**alf1 Tubulin-folding cofactor B, Neurospora crassa**

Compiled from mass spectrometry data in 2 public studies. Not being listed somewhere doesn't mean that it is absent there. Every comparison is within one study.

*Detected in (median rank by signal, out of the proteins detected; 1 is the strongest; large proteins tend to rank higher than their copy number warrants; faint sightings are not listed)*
- conidia; rank 1600 of 3600 (1 study)
- mycelium; rank 1800 of 3600 (1 study)
- cultured cells; rank 1800 of 3600 (1 study)